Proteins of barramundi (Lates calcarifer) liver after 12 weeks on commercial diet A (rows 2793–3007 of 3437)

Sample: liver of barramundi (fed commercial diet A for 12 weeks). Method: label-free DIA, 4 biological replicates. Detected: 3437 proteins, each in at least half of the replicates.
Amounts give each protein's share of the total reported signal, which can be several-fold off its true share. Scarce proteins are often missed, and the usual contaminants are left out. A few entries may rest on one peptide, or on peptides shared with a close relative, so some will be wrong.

id,protein_id,name,share (ppm)
PPP1R1B,A0A4W6F6L6,Protein phosphatase 1 regulatory subunit 1B (DARPP-32) (Dopamine- and cAMP-regulated neuronal phosphoprotein),13
EMC7,A0A4W6FU10,Endoplasmic reticulum membrane protein complex subunit 7 (ER membrane protein complex subunit 7),13
WASHC5,A0A4W6EG74,WASH complex subunit 5 (WASH complex subunit strumpellin),13
RALB,A0A4W6DCV2,small monomeric GTPase (EC 3.6.5.2),13
HINT2,A0A4W6EGU5,Histidine triad nucleotide binding protein 2,13
STRN3,A0A4W6F8N1,Striatin-3,13
DCTN5,A0A4W6C5G4,Dynactin subunit 5,13
A0A4W6DD37,A0A4W6DD37,VWFD domain-containing protein,13
POLR3F,A0A4W6E0S3,DNA-directed RNA polymerase III subunit RPC6 (RNA polymerase III subunit C6),13
A0A4W6FQH6,A0A4W6FQH6,Cullin 7,12
ATG7,A0A4W6EZJ6,Ubiquitin-like modifier-activating enzyme ATG7 (ATG12-activating enzyme E1 ATG7) (Autophagy-related protein 7) (Ubiquitin-like modifier-activating enzyme atg7),12
ACOT9,A0A4W6G1N2,"Acyl-CoA thioesterase 9, tandem duplicate 1",12
A0A4W6FR28,A0A4W6FR28,C1q domain-containing protein,12
GTPBP4,A0A4W6BNJ6,Nucleolar GTP-binding protein 1,12
A0A4W6EMW3,A0A4W6EMW3,Uncharacterized protein,12
COPS2,A0A4W6BR79,COP9 signalosome complex subunit 2,12
DHX15,A0A4W6BV22,ATP-dependent RNA helicase DHX15 (EC 3.6.4.13) (DEAH box protein 15),12
REEP5,A0A4W6DQB1,Receptor expression-enhancing protein,12
LAMTOR3,A0A4W6EUL2,"Late endosomal/lysosomal adaptor, MAPK and MTOR activator 3 (Ragulator complex protein LAMTOR3)",12
SNTB2,A0A4W6EIP6,Beta-2-syntrophin (59 kDa dystrophin-associated protein A1 basic component 2) (Syntrophin-3) (Syntrophin-like),12
acin1a,A0A4W6CPZ5,Apoptotic chromatin condensation inducer in the nucleus,12
yes1,A0A4W6EYW4,Tyrosine-protein kinase (EC 2.7.10.2),12
NADSYN1,A0A4W6CZ16,Glutamine-dependent NAD(+) synthetase (EC 6.3.5.1) (NAD(+) synthase [glutamine-hydrolyzing]),12
LOC108882017,A0A4W6CX37,RNA binding motif protein 4.3 (RNA-binding protein 4B),12
EEA1,A0A4W6E8L6,Early endosome antigen 1,12
CAB39,A0A4W6FI20,Calcium binding protein 39,12
GOLGA2,A0A4W6CXQ8,Golgin A2,12
lamb1b,A0A4W6G1L4,"Laminin, beta 1b",12
ACAD8,A0A4W6FMK3,"Isobutyryl-CoA dehydrogenase, mitochondrial (EC 1.3.8.5) (Acyl-CoA dehydrogenase family member 8)",12
A0A4W6FS44,A0A4W6FS44,Apolipoprotein M,12
LOC108898142,A0A4W6DYI7,NTF2-related export protein,12
A0A4W6BZI8,A0A4W6BZI8,Hematopoietic lineage cell-specific protein (Hematopoietic cell-specific LYN substrate 1) (LckBP1),12
mylk5,A0A4W6CR74,"Myosin light chain kinase, smooth muscle isoform X1 (Myosin, light chain kinase 5)",12
ATP13A1,A0A4W6FQ82,Endoplasmic reticulum transmembrane helix translocase (Endoplasmic reticulum P5A-ATPase),12
A0A4W6DMC5,A0A4W6DMC5,C-type lectin domain-containing protein,12
ECHDC1,A0A4W6EIE3,Ethylmalonyl-CoA decarboxylase (EC 4.1.1.94) (Enoyl-CoA hydratase domain-containing protein 1) (Methylmalonyl-CoA decarboxylase),12
CTCF,A0A4W6BTE8,Protein hunchback (11-zinc finger protein) (CCCTC-binding factor) (CTCFL paralog) (Transcriptional repressor CTCF),12
sugct,A0A4W6CP75,Succinyl-CoA:glutarate-CoA transferase,12
hbae4,A0A4W6GBX2,Hemoglobin alpha embryonic-4 (Hemoglobin subunit alpha-D-like),12
COQ3,A0A4W6E3J5,"Ubiquinone biosynthesis O-methyltransferase, mitochondrial",12
tmpob,A0A4W6F6I1,Thymopoietin b,12
lrrc8da,A0A4W6FFI1,Leucine rich repeat containing 8 VRAC subunit Da,12
AP2A2,A0A4W6D6W0,AP-2 complex subunit alpha,12
A0A4W6DQ46,A0A4W6DQ46,ATP synthase membrane subunit j,12
HDGF,A0A4W6CDZ3,Heparin binding growth factor,12
LOC108880002,A0A4W6CT81,Phospholipid scramblase,12
limd2,A0A4W6CG82,LIM domain containing 2 (LIM domain-containing protein 2),12
SCLY,A0A4W6DE63,Selenocysteine lyase (EC 4.4.1.16),12
NUP155,A0A4W6CMU4,Nuclear pore complex protein Nup155 (155 kDa nucleoporin) (Nucleoporin Nup155),11
NCK1,A0A4W6D8N5,Cytoplasmic protein,11
LOC108874417,A0A4W6ET16,Claudin,11
KIF5B,A0A4W6CJA6,Kinesin-like protein,11
A0A4W6E6U1,A0A4W6E6U1,Carnitine O-acetyltransferase b,11
NUP205,A0A4W6C0C8,Nucleoporin 205,11
EDEM3,A0A4W6FT91,"alpha-1,2-Mannosidase (EC 3.2.1.-)",11
VAC14,A0A4W6FSF2,Protein VAC14 homolog,11
LSM8,A0A4W6D041,U6 snRNA-associated Sm-like protein LSm8,11
DNAJA3,A0A4W6G898,"DnaJ homolog subfamily A member 3, mitochondrial (DnaJ protein Tid-1) (Tumorous imaginal discs protein Tid56 homolog)",11
A0A4W6CR19,A0A4W6CR19,Receptor-type tyrosine-protein phosphatase C (EC 3.1.3.48) (Leukocyte common antigen),11
SNRPA,A0A4W6CPG9,U1 small nuclear ribonucleoprotein A,11
LOC108885413,A0A4W6DHF2,Basement membrane-specific heparan sulfate proteoglycan core protein,11
EMC2,A0A4W6E6J1,ER membrane protein complex subunit 2,11
MAN2A2,A0A4W6ED06,Alpha-mannosidase (EC 3.2.1.-),11
SEPHS1,A0A4W6DQW0,"Selenide, water dikinase 1 (EC 2.7.9.3) (Selenium donor protein 1) (Selenophosphate synthase 1)",11
FBXO45,A0A4W6C834,F-box/SPRY domain-containing protein 1 (F-box only protein 45),11
ZC3H7B,A0A4W6FZS4,Zinc finger CCCH-type containing 7B,11
MTMR9,A0A4W6E0R6,Myotubularin-related protein 9 (Inactive phosphatidylinositol 3-phosphatase 9),11
PSMA6,A0A4W6FA73,Proteasome subunit alpha type,11
A0A4W6CMA5,A0A4W6CMA5,Family with sequence similarity 49 member Ba,11
scinla,A0A4W6CYI8,Scinderin like a,11
NUP88,A0A4W6CJE6,Nucleoporin 88,11
HNRNPD,A0A4W6CWZ7,Heterogeneous nuclear ribonucleoprotein D,11
LOC108894558,A0A4W6CMC4,Alpha-2-macroglobulin isoform X1,11
PTPN6,A0A4W6CTY2,protein-tyrosine-phosphatase (EC 3.1.3.48),11
PPIL1,A0A4W6D9Z2,Peptidyl-prolyl cis-trans isomerase (PPIase) (EC 5.2.1.8),11
SMIM20,A0A4W6CSB5,Small integral membrane protein 20,11
CPD,A0A4W6DMV6,"Carboxypeptidase D, a",11
ARL15,A0A4W6BK57,ADP-ribosylation factor-like protein 15,11
SNX17,A0A4W6E1W3,Sorting nexin-17,11
TPR,A0A4W6E9Y9,"Translocated promoter region, nuclear basket protein",10
CUL3,A0A4W6E785,Cullin-3,10
A0A4W6EK53,A0A4W6EK53,C1q domain-containing protein,10
TPRKB,A0A4W6E2H8,EKC/KEOPS complex subunit TPRKB (EKC/KEOPS complex subunit Tprkb) (PRPK-binding protein) (TP53RK-binding protein),10
GNL1,A0A4W6C7K7,Guanine nucleotide-binding protein-like 1,10
NUDCD3,A0A4W6ES96,NudC domain-containing protein 3,10
HMBS,A0A4W6CMS5,Porphobilinogen deaminase (EC 2.5.1.61) (Hydroxymethylbilane synthase),10
LOC108900349,A0A4W6BS46,"CMP-N-acetylneuraminate-beta-galactosamide-alpha-2,3-sialyltransferase 1",10
PES1,A0A4W6G9J8,Pescadillo homolog,10
A0A4W6G349,A0A4W6G349,Chemokine (C-C motif) ligand 25b,10
A0A4W6C4E5,A0A4W6C4E5,Tubulin/FtsZ GTPase domain-containing protein,10
PLA2G15,A0A4W6EJ30,"Group XV phospholipase A2 (Phospholipase A2, group XV)",10
A0A4W6DLW0,A0A4W6DLW0,RILP-like protein 2,10
PSME3,A0A4W6G7Z6,Proteasome activator complex subunit 3 (Activator of multicatalytic protease subunit 3) (Proteasome activator 28 subunit gamma),10
A0A4W6FPZ5,A0A4W6FPZ5,LIM zinc-binding domain-containing protein,10
A0A4W6EZI4,A0A4W6EZI4,Negative regulator of ubiquitin-like proteins 1,10
CD81,A0A4W6CW59,Tetraspanin,10
PEF1,A0A4W6D2B3,Peflin (PEF protein with a long N-terminal hydrophobic domain) (Penta-EF hand domain-containing protein 1),10
A0A4W6F0Y7,A0A4W6F0Y7,Ig-like domain-containing protein,10
LOC108874629,A0A4W6CS14,Uncharacterized protein LOC108874629 isoform X1,10
NR2F1,A0A4W6G9D8,"Nuclear receptor subfamily 2, group F, member 1a",10
ewsr1b,A0A4W6G9Z2,EWS RNA-binding protein 1b,10
DUS3L,A0A4W6CDZ6,tRNA-dihydrouridine(47) synthase,10
NDUFA5,A0A4W6EW45,NADH dehydrogenase [ubiquinone] 1 alpha subcomplex subunit 5 (Complex I subunit B13) (Complex I-13kD-B) (NADH-ubiquinone oxidoreductase 13 kDa-B subunit),10
PTGS1,A0A4W6ECP0,Prostaglandin G/H synthase 1 (EC 1.14.99.1) (Cyclooxygenase-1) (Prostaglandin H2 synthase 1) (Prostaglandin-endoperoxide synthase 1),10
LOC108890633,A0A4W6DQ20,TRPM8 channel-associated factor homolog,9.9
IFI35,A0A4W6E300,Interferon-induced protein 35,9.9
A0A4W6GB68,A0A4W6GB68,Pleckstrin homology domain containing A2,9.8
HSPA12A,A0A4W6EAK2,Heat shock 70 kDa protein 12A,9.8
LOC108879376,A0A4W6FZE2,Phospholipase A and acyltransferase 3 isoform X2,9.8
LOC108880801,A0A4W6E9U4,Syntaxin-10,9.8
EIF2B1,A0A4W6DC62,Translation initiation factor eIF2B subunit alpha (eIF2B GDP-GTP exchange factor subunit alpha),9.8
HNRNPH3,A0A4W6FYE3,Heterogeneous nuclear ribonucleoprotein H3 (2H9),9.8
B4GALT1,A0A4W6C6F4,"Beta-1,4-galactosyltransferase (Beta-1,4-GalTase) (EC 2.4.1.-)",9.7
OIT3,A0A4W6D350,Oncoprotein induced transcript 3 (Oncoprotein-induced transcript 3 protein),9.7
KRTCAP2,A0A4W6FV91,Dolichyl-diphosphooligosaccharide--protein glycosyltransferase subunit KCP2 (Keratinocyte-associated protein 2),9.7
EXOC1,A0A4W6CF77,Exocyst complex component 1 (Exocyst complex component Sec3),9.7
A0A4W6ECH8,A0A4W6ECH8,RRM domain-containing protein,9.7
UACA,A0A4W6BR47,Uveal autoantigen with coiled-coil domains and ankyrin repeats b,9.7
IL16,A0A4W6D5A2,Pro-interleukin-16,9.6
A0A4W6FXU9,A0A4W6FXU9,Serine hydrolase like,9.6
TEX264,A0A4W6F7R0,"Testis expressed 264, ER-phagy receptor a (Testis-expressed protein 264 homolog)",9.6
TIPRL,A0A4W6DU27,TIP41-like protein,9.6
EXOC5,A0A4W6F2Q0,Exocyst complex component 5 (Exocyst complex component Sec10),9.6
PNPLA6,A0A4W6DAW0,lysophospholipase (EC 3.1.1.5),9.6
GLUL,A0A4W6DJL9,Glutamine synthetase (EC 6.3.1.2),9.6
POLR2H,A0A4W6D8T4,"DNA-directed RNA polymerases I, II, and III subunit RPABC3",9.6
PRMT5,A0A4W6CSS6,Protein arginine N-methyltransferase 5 (EC 2.1.1.320),9.6
A0A4W6CMB4,A0A4W6CMB4,Upstream binding transcription factor,9.5
OPA3,A0A4W6CG02,Optic atrophy 3 protein homolog (Outer mitochondrial membrane lipid metabolism regulator OPA3),9.5
apool,A0A4W6BYM3,MICOS complex subunit,9.5
mgst3b,A0A4W6DJR7,"Glutathione S-transferase 3, mitochondrial (EC 4.4.1.20) (Glutathione peroxidase MGST3) (LTC4 synthase MGST3)",9.5
TARDBP,A0A4W6CJ32,TAR DNA-binding protein 43,9.4
COG1,A0A4W6D3X0,Conserved oligomeric Golgi complex subunit 1,9.4
CTNNBL1,A0A4W6CMR3,"Beta-catenin-like protein 1 (Catenin, beta like 1)",9.4
VPS13C,A0A4W6CNZ5,Vacuolar protein sorting 13 homolog C,9.4
STXBP2,A0A4W6FPT9,Syntaxin binding protein 2,9.3
STRN,A0A4W6CIL6,Striatin,9.3
LOC108889361,A0A4W6D700,Mitochondrial nucleoid factor 1 (Mitochondrial protein M19),9.3
NOP10,A0A4W6C8P0,Nucleolar protein 10,9.3
GSK3A,A0A4W6BI66,[tau protein] kinase (EC 2.7.11.26),9.3
MMS19,A0A4W6FD70,MMS19 nucleotide excision repair protein,9.3
A0A4W6G5Z8,A0A4W6G5Z8,Carboxypeptidase B2 (plasma),9.2
POGLUT2,A0A4W6DE26,Protein O-glucosyltransferase 2,9.2
SLC43A1,A0A4W6FTY8,Solute carrier family 43 member 1b,9.1
SF3B5,A0A4W6ESB7,Splicing factor 3B subunit 5 (SF3b5),9.1
A0A4W6C3E0,A0A4W6C3E0,Uncharacterized protein,9.1
A0A4W6C4F8,A0A4W6C4F8,Caspase-8 (EC 3.4.22.61),9
STAU2,A0A4W6E0W2,Double-stranded RNA-binding protein Staufen homolog 2,9
CDC42BPB,A0A4W6EH11,non-specific serine/threonine protein kinase (EC 2.7.11.1),8.9
COLEC10,A0A4W6BRY1,Collectin subfamily member 10 (Collectin-10),8.9
A0A4W6CFQ6,A0A4W6CFQ6,Putative monooxygenase p33MONOX,8.9
PAF1,A0A4W6G3J6,RNA polymerase II-associated factor 1 homolog,8.9
WDR12,A0A4W6EGG4,Ribosome biogenesis protein WDR12 (WD repeat-containing protein 12),8.9
UBL5,A0A4W6DJF1,Ubiquitin-like protein 5,8.9
SCYL2,A0A4W6E5L5,SCY1 like pseudokinase 2,8.8
ELOB,A0A4W6CNH4,Elongin-B (Elongin 18 kDa subunit) (RNA polymerase II transcription factor SIII subunit B) (SIII p18) (Transcription elongation factor B polypeptide 2),8.8
DIP2B,A0A4W6EHV1,Disco interacting protein 2 homolog B,8.8
SEPSECS,A0A4W6EGH3,O-phosphoseryl-tRNA(Sec) selenium transferase (EC 2.9.1.2) (Selenocysteine synthase) (Selenocysteinyl-tRNA(Sec) synthase) (Sep-tRNA:Sec-tRNA synthase),8.8
CUL1,A0A4W6FUW6,Cullin-1,8.8
A0A4W6DAJ7,A0A4W6DAJ7,non-specific serine/threonine protein kinase (EC 2.7.11.1),8.7
LRSAM1,A0A4W6DFX4,Leucine rich repeat and sterile alpha motif containing 1,8.7
NONO,A0A4W6FRL5,"Non-POU domain containing, octamer-binding (Non-POU domain-containing octamer-binding protein)",8.7
ELOC,A0A4W6E0Y9,Elongin-C (Elongin 15 kDa subunit) (RNA polymerase II transcription factor SIII subunit C) (SIII p15) (Transcription elongation factor B polypeptide 1),8.7
CBR4,A0A4W6E298,3-ketoacyl-[acyl-carrier-protein] reductase beta subunit (Quinone reductase CBR4),8.6
A0A4W6CLD0,A0A4W6CLD0,Fibronectin type-III domain-containing protein,8.6
NUP160,A0A4W6C340,Nucleoporin 160,8.6
UGGT2,A0A4W6FZU3,UDP-glucose ceramide glucosyltransferase-like 1,8.6
A0A4W6DI30,A0A4W6DI30,Striatin,8.6
SNRPG,A0A4W6BYE3,Small nuclear ribonucleoprotein G (snRNP-G),8.6
POFUT1,A0A4W6BUK3,GDP-fucose protein O-fucosyltransferase 1 (EC 2.4.1.221) (Peptide-O-fucosyltransferase 1),8.6
A0A4W6E6C1,A0A4W6E6C1,Ig-like domain-containing protein,8.6
ADCK5,A0A4W6BLV3,AarF domain containing kinase 5,8.6
OTUB1,A0A4W6D819,Ubiquitin thioesterase (EC 3.4.19.12),8.6
LPCAT3,A0A4W6CH02,Lysophospholipid acyltransferase 5 (EC 2.3.1.23) (EC 2.3.1.n6),8.6
SH3KBP1,A0A4W6BSS7,Osteoclast-stimulating factor 1,8.6
LOC108888365,A0A4W6FZB7,Angiopoietin-related protein 5,8.6
A0A4W6DUZ5,A0A4W6DUZ5,Formiminotransferase cyclodeaminase N-terminal like 1,8.5
CORO2A,A0A4W6BSJ1,Coronin,8.5
A0A2D0WJL7,A0A2D0WJL7,Monocarboxylate transporter 1 (Solute carrier family 16 member 1),8.5
zyx,A0A4W6DCT4,Zyxin,8.5
PARP3,A0A4W6FZW7,Poly [ADP-ribose] polymerase,8.5
im:7138535,A0A4W6CR68,Im:7138535 (Protein FAM98B),8.5
API5,A0A4W6FY96,Apoptosis inhibitor 5,8.5
NRDC,A0A4W6D2M3,Nardilysin b (N-arginine dibasic convertase),8.4
ABRACL,A0A4W6FSR4,Costars family protein ABRACL (ABRA C-terminal-like protein),8.4
GDE1,A0A4W6DEZ6,Glycerophosphodiester phosphodiesterase 1,8.4
TMBIM6,A0A4W6C064,Transmembrane BAX inhibitor motif-containing protein 6,8.4
A0A4W6FXP4,A0A4W6FXP4,hexokinase (EC 2.7.1.1),8.4
PNPT1,A0A4W6F896,polyribonucleotide nucleotidyltransferase (EC 2.7.7.8) (Polynucleotide phosphorylase 1),8.4
A0A4W6DA79,A0A4W6DA79,WH1 domain-containing protein,8.4
GGA1,A0A4W6BMT3,"Golgi-associated, gamma adaptin ear containing, ARF binding protein 1",8.3
DNAJC7,A0A4W6CU11,"DnaJ (Hsp40) homolog, subfamily C, member 7",8.3
LOC108887406,A0A4W6EHK4,SUEL-type lectin domain-containing protein,8.3
A0A4W6D1Z5,A0A4W6D1Z5,Plexin b2b,8.3
MYORG,A0A4W6CS05,Myogenesis-regulating glycosidase,8.2
NBAS,A0A4W6EIV0,NBAS subunit of NRZ tethering complex,8.2
GTPBP10,A0A4W6BPJ8,GTP-binding protein 10,8.2
PDK4,A0A4W6EN25,Protein-serine/threonine kinase (EC 2.7.11.-),8.2
GOLGA4,A0A4W6F3T9,Golgin A4,8.1
ahr2,A0A4W6DXM9,Aryl hydrocarbon receptor,8.1
RBM45,A0A4W6C1G6,RNA binding motif protein 45 (RNA-binding protein 45 isoform X2),8.1
LOC108891004,A0A4W6C7Y2,Complement C1q tumor necrosis factor-related protein 1-like,8.1
RAB3GAP2,A0A4W6C883,RAB3 GTPase activating protein subunit 2 (non-catalytic),8.1
A0A4W6D4Q9,A0A4W6D4Q9,protein-tyrosine-phosphatase (EC 3.1.3.48),8.1
CKAP5,A0A4W6F1F4,Cytoskeleton associated protein 5,8.1
ARFGEF2,A0A4W6BKV0,ADP-ribosylation factor guanine nucleotide-exchange factor 2 (brefeldin A-inhibited) (Brefeldin A-inhibited guanine nucleotide-exchange protein 2 isoform X1),8.1
WASHC1,A0A4W6D7D3,WAS protein family homolog 1,8.1
TCIRG1,A0A4W6C057,V-type proton ATPase subunit a,8
MFAP2,A0A4W6EPZ5,Microfibril associated protein 2,8
SNRPB,A0A4W6FGE8,Small nuclear ribonucleoprotein-associated protein,7.9
WASF2,A0A4W6CWN2,Wiskott-Aldrich syndrome protein family member (WASP family protein member),7.9
ND5,A0A0G2UMU1,NADH-ubiquinone oxidoreductase chain 5 (EC 7.1.1.2),7.9
tjp3,A0A4W6D8R3,Tight junction protein 3 (Tight junction protein ZO-3 isoform X1),7.9
TAOK2,A0A4W6G934,non-specific serine/threonine protein kinase (EC 2.7.11.1),7.8
CLPX,A0A4W6D6W6,"ATP-dependent clpX-like chaperone, mitochondrial (EC 3.6.4.10) (ATP-dependent Clp protease ATP-binding subunit clpX-like, mitochondrial)",7.8